Title: ACACA (Acetyl-CoA carboxylase 1) in Bos taurus

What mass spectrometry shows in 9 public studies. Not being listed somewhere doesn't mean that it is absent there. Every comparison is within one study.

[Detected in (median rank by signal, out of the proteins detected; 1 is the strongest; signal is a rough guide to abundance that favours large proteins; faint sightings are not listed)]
  milk somatic cells: rank 270 of 1500 (1 study)
  milk (Bos mutus with Bos taurus): rank 160 of 410 (1 study)
  milk: rank 200 of 410 (1 study)
  sour cream (microbial community with Bos taurus): rank 210 of 400 (1 study)
  arcuate nucleus: rank 800 of 4300 (1 study)
  MDBK cells: rank 1200 of 3100 (1 study)
  MDBK cells (Bos taurus with Caprine alphaherpesvirus 1): rank 1300 of 3100 (1 study)
  sperm: rank 1500 of 2500 (1 study)
  granulosa cells: rank 2000 of 4100 (1 study)

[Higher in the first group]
  heat inactivation after EV depletion vs heat inactivation before EV depletion [small extracellular vesicles isolated by ultracentrifugation from foetal bovine serum]: 5.2x (n=3)

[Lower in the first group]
  conventional differentiation medium vs undifferentiated myoblasts in myoblast medium [primary bovine myoblast lines derived from skeletal muscle and expanded in culture]: 1.7x (n=2)